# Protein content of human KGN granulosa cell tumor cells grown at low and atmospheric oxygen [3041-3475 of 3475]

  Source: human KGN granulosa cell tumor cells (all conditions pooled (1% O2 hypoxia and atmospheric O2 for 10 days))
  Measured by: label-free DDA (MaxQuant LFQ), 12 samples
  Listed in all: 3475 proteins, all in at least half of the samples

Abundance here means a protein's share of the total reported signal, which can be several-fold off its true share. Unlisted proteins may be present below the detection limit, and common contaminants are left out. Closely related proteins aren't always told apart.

| Gene | Protein name | Abundance (ppm) |
| --- | --- | --- |
| PRNP | Major prion protein | 26 |
| ELMO2 | Engulfment and cell motility protein 2 | 26 |
| ERBIN | Erbin | 26 |
| LEMD3 | Inner nuclear membrane protein Man1 | 26 |
| NOL7 | U3 small nucleolar RNA-associated protein NOL7 | 26 |
| WDR3 | WD repeat-containing protein 3 | 26 |
| FOCAD | Focadhesin | 26 |
| TRMT1L | tRNA (guanine(27)-N(2))-dimethyltransferase | 26 |
| ARFIP2 | Arfaptin-2 | 26 |
| ANKMY2 | Ankyrin repeat and MYND domain-containing protein 2 | 26 |
| SLC29A1 | Equilibrative nucleoside transporter 1 | 26 |
| ENG | Endoglin | 26 |
| CHD5 | Chromodomain-helicase-DNA-binding protein 5 | 25 |
| RIF1 | Telomere-associated protein RIF1 | 25 |
| UPF2 | Regulator of nonsense transcripts 2 | 25 |
| JAK1 | Tyrosine-protein kinase JAK1 | 25 |
| ENY2 | Transcription and mRNA export factor ENY2 | 25 |
| STX8 | Syntaxin-8 | 25 |
| POLD1 | DNA polymerase delta catalytic subunit | 25 |
| PCID2 | PCI domain-containing protein 2 | 25 |
| MTOR | Serine/threonine-protein kinase mTOR | 25 |
| HS2ST1 | Heparan sulfate 2-O-sulfotransferase 1 | 25 |
| TRMT6 | tRNA (adenine(58)-N(1))-methyltransferase non-catalytic subunit TRM6 | 25 |
| CRNKL1 | Crooked neck-like protein 1 | 25 |
| MRPS34 | Small ribosomal subunit protein mS34 | 25 |
| DIDO1 | Death-inducer obliterator 1 | 25 |
| LAS1L | Ribosomal biogenesis protein LAS1L | 25 |
| MRPL14 | Large ribosomal subunit protein uL14m | 25 |
| BRD2 | Bromodomain-containing protein 2 | 25 |
| CDH11 | Cadherin-11 | 25 |
| VPS18 | Vacuolar protein sorting-associated protein 18 homolog | 25 |
| MT-CO3 | Cytochrome c oxidase subunit 3 | 25 |
| TNS2 | Tensin-2 | 25 |
| COX6B1 | Cytochrome c oxidase subunit 6B1 | 25 |
| TOM1L1 | TOM1-like protein 1 | 25 |
| MAN1B1 | Endoplasmic reticulum mannosyl-oligosaccharide 1,2-alpha-mannosidase | 25 |
| TXLNG | Gamma-taxilin | 25 |
| PIK3C2A | Phosphatidylinositol 4-phosphate 3-kinase C2 domain-containing subunit alpha | 25 |
| RTF1 | RNA polymerase-associated protein RTF1 homolog | 25 |
| CPQ | Carboxypeptidase Q | 25 |
| MAD1L1 | Mitotic spindle assembly checkpoint protein MAD1 | 25 |
| LRBA | Lipopolysaccharide-responsive and beige-like anchor protein | 25 |
| GINS2 | DNA replication complex GINS protein PSF2 | 25 |
| CAMK1 | Calcium/calmodulin-dependent protein kinase type 1 | 24 |
| MIPEP | Mitochondrial intermediate peptidase | 24 |
| SAFB2 | Scaffold attachment factor B2 | 24 |
| MTCH1 | Mitochondrial carrier homolog 1 | 24 |
| DDX54 | ATP-dependent RNA helicase DDX54 | 24 |
| DNAJC1 | DnaJ homolog subfamily C member 1 | 24 |
| LARP4B | La-related protein 4B | 24 |
| GUK1 | Guanylate kinase | 24 |
| OCRL | Inositol polyphosphate 5-phosphatase OCRL | 24 |
| TELO2 | Telomere length regulation protein TEL2 homolog | 24 |
| VIPAS39 | Spermatogenesis-defective protein 39 homolog | 24 |
| NR3C1 | Glucocorticoid receptor | 24 |
| PKN1 | Serine/threonine-protein kinase N1 | 24 |
| PLA2G15 | Lysosomal phospholipase A and acyltransferase | 24 |
| PRKACB | cAMP-dependent protein kinase catalytic subunit beta | 24 |
| PRMT3 | Protein arginine N-methyltransferase 3 | 24 |
| VRK1 | Serine/threonine-protein kinase VRK1 | 24 |
| CBL | E3 ubiquitin-protein ligase CBL | 24 |
| PTRH2 | Peptidyl-tRNA hydrolase 2, mitochondrial | 24 |
| EIF2B5 | Translation initiation factor eIF2B subunit epsilon | 24 |
| SMARCD2 | SWI/SNF-related matrix-associated actin-dependent regulator of chromatin subfamily D member 2 | 24 |
| PAXX | Protein PAXX | 24 |
| CACNA2D1 | Voltage-dependent calcium channel subunit alpha-2/delta-1 | 24 |
| FASTKD2 | FAST kinase domain-containing protein 2, mitochondrial | 24 |
| CWC15 | Spliceosome-associated protein CWC15 homolog | 24 |
| SLC12A2 | Solute carrier family 12 member 2 | 24 |
| DPYD | Dihydropyrimidine dehydrogenase [NADP(+)] | 24 |
| RPP30 | Ribonuclease P protein subunit p30 | 24 |
| CDC42EP4 | Cdc42 effector protein 4 | 24 |
| BPGM | Bisphosphoglycerate mutase | 24 |
| CLCC1 | Chloride channel CLIC-like protein 1 | 24 |
| USP4 | Ubiquitin carboxyl-terminal hydrolase 4 | 23 |
| UTP4 | U3 small nucleolar RNA-associated protein 4 homolog | 23 |
| BABAM2 | BRISC and BRCA1-A complex member 2 | 23 |
| IFIT5 | Interferon-induced protein with tetratricopeptide repeats 5 | 23 |
| CPD | Carboxypeptidase D | 23 |
| TRIM58 | E3 ubiquitin-protein ligase TRIM58 | 23 |
| APOBEC3C | DNA dC->dU-editing enzyme APOBEC-3C | 23 |
| UBE2R2 | Ubiquitin-conjugating enzyme E2 R2 | 23 |
| VASN | Vasorin | 23 |
| KIF2C | Kinesin-like protein KIF2C | 23 |
| MRPS18A | Large ribosomal subunit protein mL66 | 23 |
| COIL | Coilin | 23 |
| TAB1 | TGF-beta-activated kinase 1 and MAP3K7-binding protein 1 | 23 |
| GGCX | Vitamin K-dependent gamma-carboxylase | 23 |
| TRIM26 | Tripartite motif-containing protein 26 | 23 |
| DHX37 | Probable ATP-dependent RNA helicase DHX37 | 23 |
| TMEM30A | Cell cycle control protein 50A | 23 |
| RBFOX2/RBFOX1 | RNA binding protein fox-1 homolog 2 | 23 |
| PYCR2 | Pyrroline-5-carboxylate reductase 2 | 23 |
| SGCD | Delta-sarcoglycan | 23 |
| PTGFRN | Prostaglandin F2 receptor negative regulator | 23 |
| ZNF638 | Zinc finger protein 638 | 23 |
| SULT1A1/SULT1A2 | Sulfotransferase 1A1 | 23 |
| SORBS2 | Sorbin and SH3 domain-containing protein 2 | 23 |
| RABL6 | Rab-like protein 6 | 23 |
| LPGAT1 | Acyl-CoA:lysophosphatidylglycerol acyltransferase 1 | 23 |
| SDHC | Succinate dehydrogenase cytochrome b560 subunit, mitochondrial | 23 |
| MRPS14 | Small ribosomal subunit protein uS14m | 23 |
| SELENOH | Selenoprotein H | 23 |
| DDX60L | Probable ATP-dependent RNA helicase DDX60-like | 23 |
| HSPA12A | Heat shock 70 kDa protein 12A | 23 |
| GHDC | GH3 domain-containing protein | 23 |
| NCS1 | Neuronal calcium sensor 1 | 23 |
| MRPS18B | Small ribosomal subunit protein mS40 | 23 |
| TRMT10C | tRNA methyltransferase 10 homolog C | 22 |
| DPF2 | Zinc finger protein ubi-d4 | 22 |
| C1GALT1 | Glycoprotein-N-acetylgalactosamine 3-beta-galactosyltransferase 1 | 22 |
| PIK3R4 | Phosphoinositide 3-kinase regulatory subunit 4 | 22 |
| STAT5B/STAT5A | Signal transducer and activator of transcription 5B | 22 |
| DNMBP | Dynamin-binding protein | 22 |
| EHBP1 | EH domain-binding protein 1 | 22 |
| LUC7L | Putative RNA-binding protein Luc7-like 1 | 22 |
| AARS2 | Alanine--tRNA ligase, mitochondrial | 22 |
| SMPD4 | Sphingomyelin phosphodiesterase 4 | 22 |
| NIF3L1 | NIF3-like protein 1 | 22 |
| MSH3 | DNA mismatch repair protein Msh3 | 22 |
| SRSF4 | Serine/arginine-rich splicing factor 4 | 22 |
| COPS7B | COP9 signalosome complex subunit 7b | 22 |
| GEMIN4 | Gem-associated protein 4 | 22 |
| SGCB | Beta-sarcoglycan | 22 |
| GAK | Cyclin-G-associated kinase | 22 |
| CFDP1 | Craniofacial development protein 1 | 22 |
| ARL2 | ADP-ribosylation factor-like protein 2 | 22 |
| SLC27A4 | Long-chain fatty acid transport protein 4 | 22 |
| VLDLR | Very low-density lipoprotein receptor | 22 |
| SCYL2 | SCY1-like protein 2 | 22 |
| NUBP1 | Cytosolic Fe-S cluster assembly factor NUBP1 | 22 |
| SRR | Serine racemase | 22 |
| PYGL | Glycogen phosphorylase, liver form | 22 |
| GNPAT | Dihydroxyacetone phosphate acyltransferase | 22 |
| HINT3 | Adenosine 5'-monophosphoramidase HINT3 | 22 |
| PDPR | Pyruvate dehydrogenase phosphatase regulatory subunit, mitochondrial | 22 |
| BCL10 | B-cell lymphoma/leukemia 10 | 22 |
| YIPF3 | Protein YIPF3 | 21 |
| CLGN | Calmegin | 21 |
| TRMT11 | tRNA (guanine(10)-N(2))-methyltransferase TRMT11 | 21 |
| PREB | Guanine nucleotide-exchange factor SEC12 | 21 |
| GLMN | Glomulin | 21 |
| SRPK2 | SRSF protein kinase 2 | 21 |
| MRPS16 | Small ribosomal subunit protein bS16m | 21 |
| HDHD2 | Haloacid dehalogenase-like hydrolase domain-containing protein 2 | 21 |
| MIER1 | Mesoderm induction early response protein 1 | 21 |
| SPAG7 | Sperm-associated antigen 7 | 21 |
| LIG3 | DNA ligase 3 | 21 |
| REPS1 | RalBP1-associated Eps domain-containing protein 1 | 21 |
| ITM2B | Integral membrane protein 2B | 21 |
| HDHD5 | Haloacid dehalogenase-like hydrolase domain-containing 5 | 21 |
| LARP7 | La-related protein 7 | 21 |
| GINS3 | DNA replication complex GINS protein PSF3 | 21 |
| NAV1 | Neuron navigator 1 | 21 |
| ANK2 | Ankyrin-2 | 21 |
| TXNL4A | Thioredoxin-like protein 4A | 21 |
| EEF2K | Eukaryotic elongation factor 2 kinase | 21 |
| MAGT1 | Dolichyl-diphosphooligosaccharide--protein glycosyltransferase subunit MAGT1 | 21 |
| BCS1L | Mitochondrial chaperone BCS1 | 21 |
| VKORC1L1 | Vitamin K epoxide reductase complex subunit 1-like protein 1 | 21 |
| EIPR1 | EARP and GARP complex-interacting protein 1 | 21 |
| GPKOW | G-patch domain and KOW motifs-containing protein | 21 |
| RFC2 | Replication factor C subunit 2 | 21 |
| CERT1 | Ceramide transfer protein | 21 |
| UBE2Q1 | Ubiquitin-conjugating enzyme E2 Q1 | 21 |
| EXD2 | Exonuclease 3'-5' domain-containing protein 2 | 21 |
| GOLM1 | Golgi membrane protein 1 | 21 |
| RCL1 | RNA 3'-terminal phosphate cyclase-like protein | 21 |
| UTP20 | Small subunit processome component 20 homolog | 21 |
| NBAS | NBAS subunit of NRZ tethering complex | 20 |
| RDH14 | Retinol dehydrogenase 14 | 20 |
| THOC6 | THO complex subunit 6 | 20 |
| TMED1 | Transmembrane emp24 domain-containing protein 1 | 20 |
| DDX56 | Probable ATP-dependent RNA helicase DDX56 | 20 |
| GCLC | Glutamate--cysteine ligase catalytic subunit | 20 |
| RBP1 | Retinol-binding protein 1 | 20 |
| TRUB1 | Pseudouridylate synthase TRUB1 | 20 |
| MB21D2 | Nucleotidyltransferase MB21D2 | 20 |
| RRAGA | Ras-related GTP-binding protein A | 20 |
| ATP6AP1 | V-type proton ATPase subunit S1 | 20 |
| EIF2AK4 | eIF-2-alpha kinase GCN2 | 20 |
| SMARCB1 | SWI/SNF-related matrix-associated actin-dependent regulator of chromatin subfamily B member 1 | 20 |
| AGL | Glycogen debranching enzyme | 20 |
| PTPN9 | Tyrosine-protein phosphatase non-receptor type 9 | 20 |
| POLR1F | DNA-directed RNA polymerase I subunit RPA43 | 20 |
| MRPL45 | Large ribosomal subunit protein mL45 | 20 |
| DVL2 | Segment polarity protein dishevelled homolog DVL-2 | 20 |
| JUN | Transcription factor Jun | 20 |
| SLC7A5 | Large neutral amino acids transporter small subunit 1 | 20 |
| NT5C3A | Cytosolic 5'-nucleotidase 3A | 20 |
| GPAA1 | GPI-anchor transamidase component GPAA1 | 20 |
| FMNL3 | Formin-like protein 3 | 20 |
| WAC | WW domain-containing adapter protein with coiled-coil | 20 |
| EMG1 | Ribosomal RNA small subunit methyltransferase NEP1 | 20 |
| PRKAR1B | cAMP-dependent protein kinase type I-beta regulatory subunit | 20 |
| HTRA1 | Serine protease HTRA1 | 20 |
| CPS1 | Carbamoyl-phosphate synthase [ammonia], mitochondrial | 20 |
| GSK3A | Glycogen synthase kinase-3 alpha | 20 |
| THG1L | Probable tRNA(His) guanylyltransferase | 20 |
| INTS14 | Integrator complex subunit 14 | 20 |
| ZMYM3 | Zinc finger MYM-type protein 3 | 19 |
| PTCD3 | Small ribosomal subunit protein mS39 | 19 |
| MRPS24 | Small ribosomal subunit protein uS3m | 19 |
| RBBP6 | E3 ubiquitin-protein ligase RBBP6 | 19 |
| RILPL1 | RILP-like protein 1 | 19 |
| KDSR | 3-ketodihydrosphingosine reductase | 19 |
| NT5DC2 | 5'-nucleotidase domain-containing protein 2 | 19 |
| MRPL17 | Large ribosomal subunit protein bL17m | 19 |
| MOCS2 | Molybdopterin synthase catalytic subunit | 19 |
| PPM1B | Protein phosphatase 1B | 19 |
| SPC25 | Kinetochore protein Spc25 | 19 |
| ARID1A | AT-rich interactive domain-containing protein 1A | 19 |
| LRRC8D | Volume-regulated anion channel subunit LRRC8D | 19 |
| FBXO7 | F-box only protein 7 | 19 |
| ACOT13 | Acyl-coenzyme A thioesterase 13 | 19 |
| UBR7 | Putative E3 ubiquitin-protein ligase UBR7 | 19 |
| PVR | Poliovirus receptor | 19 |
| NOL11 | Nucleolar protein 11 | 19 |
| ZC3H7B | Zinc finger CCCH domain-containing protein 7B | 19 |
| RTF2 | Replication termination factor 2 | 19 |
| CLN5 | Bis(monoacylglycero)phosphate synthase CLN5 | 19 |
| FAM91A1 | Protein FAM91A1 | 19 |
| VPS13A | Intermembrane lipid transfer protein VPS13A | 19 |
| IFIT3 | Interferon-induced protein with tetratricopeptide repeats 3 | 19 |
| L1CAM | Neural cell adhesion molecule L1 | 19 |
| NUDT15 | Nucleotide triphosphate diphosphatase NUDT15 | 19 |
| PXK | PX domain-containing protein kinase-like protein | 19 |
| COX7A2L | Cytochrome c oxidase subunit 7A2-like, mitochondrial | 19 |
| UBAC1 | Ubiquitin-associated domain-containing protein 1 | 19 |
| RIN1 | Ras and Rab interactor 1 | 19 |
| MED4 | Mediator of RNA polymerase II transcription subunit 4 | 19 |
| UBE2T | Ubiquitin-conjugating enzyme E2 T | 18 |
| UQCC2 | Ubiquinol-cytochrome c reductase complex assembly factor 2 | 18 |
| ADAM9 | Disintegrin and metalloproteinase domain-containing protein 9 | 18 |
| POLR1G | DNA-directed RNA polymerase I subunit RPA34 | 18 |
| CDC40 | Pre-mRNA-processing factor 17 | 18 |
| COA3 | Cytochrome c oxidase assembly factor 3 homolog, mitochondrial | 18 |
| ASL | Argininosuccinate lyase | 18 |
| SNX8 | Sorting nexin-8 | 18 |
| ARHGEF40 | Rho guanine nucleotide exchange factor 40 | 18 |
| NLRP2 | NACHT, LRR and PYD domains-containing protein 2 | 18 |
| ANKRD52 | Serine/threonine-protein phosphatase 6 regulatory ankyrin repeat subunit C | 18 |
| NUDT4/NUDT4B/NUDT11/… | Diphosphoinositol polyphosphate phosphohydrolase 2 | 18 |
| MANBA | Beta-mannosidase | 18 |
| BMP2K | BMP-2-inducible protein kinase | 18 |
| ATRX | Transcriptional regulator ATRX | 18 |
| PDLIM4 | PDZ and LIM domain protein 4 | 18 |
| PCM1 | Pericentriolar material 1 protein | 18 |
| VPS33A | Vacuolar protein sorting-associated protein 33A | 18 |
| COBLL1 | Cordon-bleu protein-like 1 | 18 |
| LGALS8 | Galectin-8 | 18 |
| ARSB | Arylsulfatase B | 18 |
| CDK5 | Cyclin-dependent kinase 5 | 18 |
| CDC16 | Cell division cycle protein 16 homolog | 18 |
| MRPS28 | Small ribosomal subunit protein bS1m | 18 |
| RRM2B | Ribonucleoside-diphosphate reductase subunit M2 B | 18 |
| BTAF1 | TATA-binding protein-associated factor 172 | 17 |
| GABPA | GA-binding protein alpha chain | 17 |
| TTI1 | TELO2-interacting protein 1 homolog | 17 |
| HEATR5A | HEAT repeat-containing protein 5A | 17 |
| VPS51 | Vacuolar protein sorting-associated protein 51 homolog | 17 |
| ADAM17 | Disintegrin and metalloproteinase domain-containing protein 17 | 17 |
| STAU2 | Double-stranded RNA-binding protein Staufen homolog 2 | 17 |
| PPIG | Peptidyl-prolyl cis-trans isomerase G | 17 |
| DHX38 | Pre-mRNA-splicing factor ATP-dependent RNA helicase PRP16 | 17 |
| BLOC1S1 | Biogenesis of lysosome-related organelles complex 1 subunit 1 | 17 |
| PKD2 | Polycystin-2 | 17 |
| ITFG1 | T-cell immunomodulatory protein | 17 |
| CCDC22 | Coiled-coil domain-containing protein 22 | 17 |
| PSMG1 | Proteasome assembly chaperone 1 | 17 |
| OTUD4 | OTU domain-containing protein 4 | 17 |
| TOR1B | Torsin-1B | 17 |
| STK17A | Serine/threonine-protein kinase 17A | 17 |
| ZFPL1 | Zinc finger protein-like 1 | 17 |
| HSP90AB4P | Putative heat shock protein HSP 90-beta 4 | 17 |
| ABHD16A | Phosphatidylserine lipase ABHD16A | 17 |
| STBD1 | Starch-binding domain-containing protein 1 | 17 |
| ACOT8 | Acyl-coenzyme A thioesterase 8 | 17 |
| RASA3 | Ras GTPase-activating protein 3 | 16 |
| CDKN2AIP | CDKN2A-interacting protein | 16 |
| RNF181 | E3 ubiquitin-protein ligase RNF181 | 16 |
| SMYD5 | Protein-lysine N-trimethyltransferase SMYD5 | 16 |
| ERMP1 | Endoplasmic reticulum metallopeptidase 1 | 16 |
| RICTOR | Rapamycin-insensitive companion of mTOR | 16 |
| SCAF1 | Splicing factor, arginine/serine-rich 19 | 16 |
| EML3 | Echinoderm microtubule-associated protein-like 3 | 16 |
| PRIM1 | DNA primase small subunit | 16 |
| GTPBP1 | GTP-binding protein 1 | 16 |
| RACGAP1 | Rac GTPase-activating protein 1 | 16 |
| USP8 | Ubiquitin carboxyl-terminal hydrolase 8 | 16 |
| SYDE1 | Rho GTPase-activating protein SYDE1 | 16 |
| KIAA2013 | Uncharacterized protein KIAA2013 | 16 |
| MLF2 | Myeloid leukemia factor 2 | 16 |
| LRRC41 | Leucine-rich repeat-containing protein 41 | 16 |
| RWDD4 | RWD domain-containing protein 4 | 16 |
| TMEM167A | Protein kish-A | 16 |
| HABP4 | Intracellular hyaluronan-binding protein 4 | 16 |
| SPNS1 | Protein spinster homolog 1 | 16 |
| APP | Amyloid-beta precursor protein | 16 |
| TCAF2 | TRPM8 channel-associated factor 2 | 16 |
| HYI | Putative hydroxypyruvate isomerase | 16 |
| MAP4K5 | Mitogen-activated protein kinase kinase kinase kinase 5 | 16 |
| UHRF2 | E3 ubiquitin-protein ligase UHRF2 | 16 |
| AK5 | Adenylate kinase isoenzyme 5 | 16 |
| NCOA7 | Nuclear receptor coactivator 7 | 16 |
| RABGGTA | Geranylgeranyl transferase type-2 subunit alpha | 16 |
| ARMC1 | Armadillo repeat-containing protein 1 | 16 |
| TBCEL | Tubulin-specific chaperone cofactor E-like protein | 16 |
| WDR5 | WD repeat-containing protein 5 | 15 |
| FUT11 | GDP-fucose protein O-fucosyltransferase 4 | 15 |
| SZRD1 | SUZ RNA-binding domain-containing | 15 |
| LTV1 | Protein LTV1 homolog | 15 |
| YIF1A | Protein YIF1A | 15 |
| LMAN2L | VIP36-like protein | 15 |
| UPP1 | Uridine phosphorylase 1 | 15 |
| PHIP | PH-interacting protein | 15 |
| PARP9 | Protein mono-ADP-ribosyltransferase PARP9 | 15 |
| RBM28 | RNA-binding protein 28 | 15 |
| SAMD4B | Protein Smaug homolog 2 | 15 |
| NBN | Nibrin | 15 |
| RNF114 | E3 ubiquitin-protein ligase RNF114 | 15 |
| ACBD6 | Acyl-CoA-binding domain-containing protein 6 | 15 |
| PHAX | Phosphorylated adapter RNA export protein | 15 |
| MBLAC2 | Acyl-coenzyme A thioesterase MBLAC2 | 15 |
| HDGFL3 | Hepatoma-derived growth factor-related protein 3 | 15 |
| KLC4 | Kinesin light chain 4 | 15 |
| GAS6 | Growth arrest-specific protein 6 | 15 |
| RIPOR1 | Rho family-interacting cell polarization regulator 1 | 15 |
| ABAT | 4-aminobutyrate aminotransferase, mitochondrial | 15 |
| SMURF2 | E3 ubiquitin-protein ligase SMURF2 | 15 |
| SIL1 | Nucleotide exchange factor SIL1 | 15 |
| FNBP1 | Formin-binding protein 1 | 15 |
| MVB12A | Multivesicular body subunit 12A | 15 |
| TKFC | Triokinase/FMN cyclase | 15 |
| NDC80 | Kinetochore protein NDC80 homolog | 14 |
| NME7 | Nucleoside diphosphate kinase homolog 7 | 14 |
| MRPS6 | Small ribosomal subunit protein bS6m | 14 |
| TBC1D13 | TBC1 domain family member 13 | 14 |
| RPL26L1 | Ribosomal protein uL24-like | 14 |
| EPN2 | Epsin-2 | 14 |
| LSG1 | Large subunit GTPase 1 homolog | 14 |
| NDUFB6 | NADH dehydrogenase [ubiquinone] 1 beta subcomplex subunit 6 | 14 |
| SNX15 | Sorting nexin-15 | 14 |
| WDR55 | WD repeat-containing protein 55 | 14 |
| ALDH1L2 | Mitochondrial 10-formyltetrahydrofolate dehydrogenase | 14 |
| CAMK2G/CAMK2B | Calcium/calmodulin-dependent protein kinase type II subunit gamma | 14 |
| RIOX2 | Ribosomal oxygenase 2 | 14 |
| ATL1 | Atlastin-1 | 14 |
| SACS | Sacsin | 14 |
| PAK4 | Serine/threonine-protein kinase PAK 4 | 14 |
| NUDT16 | U8 snoRNA-decapping enzyme | 14 |
| TPRG1L | Tumor protein p63-regulated gene 1-like protein | 14 |
| ITGA11 | Integrin alpha-11 | 14 |
| DNAJC2 | DnaJ homolog subfamily C member 2 | 14 |
| PPP4R2 | Serine/threonine-protein phosphatase 4 regulatory subunit 2 | 14 |
| TMA16 | Translation machinery-associated protein 16 | 13 |
| SHCBP1 | SHC SH2 domain-binding protein 1 | 13 |
| BRAT1 | Integrator complex assembly factor BRAT1 | 13 |
| UBE4B | Ubiquitin conjugation factor E4 B | 13 |
| TOR4A | Torsin-4A | 13 |
| POMP | Proteasome maturation protein | 13 |
| DCUN1D5 | DCN1-like protein 5 | 13 |
| GRN | Progranulin | 13 |
| HTRA2 | Serine protease HTRA2, mitochondrial | 13 |
| DEPTOR | DEP domain-containing mTOR-interacting protein | 13 |
| BNIP3L | BCL2/adenovirus E1B 19 kDa protein-interacting protein 3-like | 13 |
| VCPIP1 | Deubiquitinating protein VCPIP1 | 13 |
| SHTN1 | Shootin-1 | 13 |
| MYD88 | Myeloid differentiation primary response protein MyD88 | 13 |
| TPX2 | Targeting protein for Xklp2 | 13 |
| PDRG1 | p53 and DNA damage-regulated protein 1 | 13 |
| MTMR2 | Phosphatidylinositol-3,5-bisphosphate 3-phosphatase MTMR2 | 13 |
| HEATR6 | HEAT repeat-containing protein 6 | 13 |
| SAP30BP | SAP30-binding protein | 13 |
| WASF1 | Actin-binding protein WASF1 | 13 |
| NOTCH3 | Neurogenic locus notch homolog protein 3 | 13 |
| FGF2 | Fibroblast growth factor 2 | 13 |
| PPP4R3A | Serine/threonine-protein phosphatase 4 regulatory subunit 3A | 13 |
| HPS5 | BLOC-2 complex member HPS5 | 12 |
| MID1 | E3 ubiquitin-protein ligase Midline-1 | 12 |
| OTUD7B | OTU domain-containing protein 7B | 12 |
| FRMD6 | FERM domain-containing protein 6 | 12 |
| DDX41 | Probable ATP-dependent RNA helicase DDX41 | 12 |
| RIOX1 | Ribosomal oxygenase 1 | 12 |
| VPS36 | Vacuolar protein-sorting-associated protein 36 | 12 |
| DOCK10 | Dedicator of cytokinesis protein 10 | 12 |
| ELOA | Elongin-A | 12 |
| TRMT1 | tRNA (guanine(26)-N(2))-dimethyltransferase | 12 |
| CSNK1D/CSNK1E | Casein kinase I isoform delta | 12 |
| SLC25A20 | Mitochondrial carnitine/acylcarnitine carrier protein | 12 |
| ANK3 | Ankyrin-3 | 12 |
| ZC3HC1 | Zinc finger C3HC-type protein 1 | 11 |
| POLR1E | DNA-directed RNA polymerase I subunit RPA49 | 11 |
| TRAPPC5 | Trafficking protein particle complex subunit 5 | 11 |
| MRI1 | Methylthioribose-1-phosphate isomerase | 11 |
| GINS4 | DNA replication complex GINS protein SLD5 | 11 |
| METTL13 | eEF1A lysine and N-terminal methyltransferase | 11 |
| ALDH3B1 | Aldehyde dehydrogenase family 3 member B1 | 11 |
| ARHGAP22 | Rho GTPase-activating protein 22 | 11 |
| NSA2 | Ribosome biogenesis protein NSA2 homolog | 11 |
| TMF1 | TATA element modulatory factor | 11 |
| SERINC1 | Serine incorporator 1 | 11 |
| NFYC | Nuclear transcription factor Y subunit gamma | 11 |
| COG6 | Conserved oligomeric Golgi complex subunit 6 | 11 |
| ATAD2 | ATPase family AAA domain-containing protein 2 | 11 |
| ANAPC1 | Anaphase-promoting complex subunit 1 | 11 |
| C11orf54 | Ester hydrolase C11orf54 | 10 |
| RSRC2 | Arginine/serine-rich coiled-coil protein 2 | 10 |
| PPWD1 | Peptidylprolyl isomerase domain and WD repeat-containing protein 1 | 10 |
| SELENOO | Protein adenylyltransferase SelO, mitochondrial | 10 |
| TRAFD1 | TRAF-type zinc finger domain-containing protein 1 | 10 |
| HTATSF1 | 17S U2 SnRNP complex component HTATSF1 | 10 |
| FECH | Ferrochelatase, mitochondrial | 9.9 |
| WDHD1 | WD repeat and HMG-box DNA-binding protein 1 | 9.9 |
| IRF2BPL | Probable E3 ubiquitin-protein ligase IRF2BPL | 9.9 |
| ABRAXAS2 | BRISC complex subunit Abraxas 2 | 9.8 |
| GTF3C3 | General transcription factor 3C polypeptide 3 | 9.7 |
| TRIM56 | E3 ubiquitin-protein ligase TRIM56 | 9.7 |
| DENND4C | DENN domain-containing protein 4C | 9.6 |
| PAXBP1 | PAX3- and PAX7-binding protein 1 | 9.6 |
| POLR2J | DNA-directed RNA polymerase II subunit RPB11-a | 9.4 |
| PYCARD | Apoptosis-associated speck-like protein containing a CARD | 9.3 |
| SERF2 | Small EDRK-rich factor 2 | 9.3 |
| VPS11 | Vacuolar protein sorting-associated protein 11 homolog | 9.3 |
| TCEAL3/TCEAL6/TCEAL5 | Transcription elongation factor A protein-like 3 | 9.2 |
| ESF1 | ESF1 homolog | 8.7 |
| FHL3 | Four and a half LIM domains protein 3 | 8.6 |
| COG7 | Conserved oligomeric Golgi complex subunit 7 | 8.5 |
| CDS2 | Phosphatidate cytidylyltransferase 2 | 8.5 |
| PPP1R12C | Protein phosphatase 1 regulatory subunit 12C | 8.4 |
| ELP4 | Elongator complex protein 4 | 8 |
| ARAP1 | Arf-GAP with Rho-GAP domain, ANK repeat and PH domain-containing protein 1 | 7.9 |
| CSTF2T | Cleavage stimulation factor subunit 2 tau variant | 7.8 |
| MICU1 | Calcium uptake protein 1, mitochondrial | 7.7 |
| PCYT2 | Ethanolamine-phosphate cytidylyltransferase | 7.5 |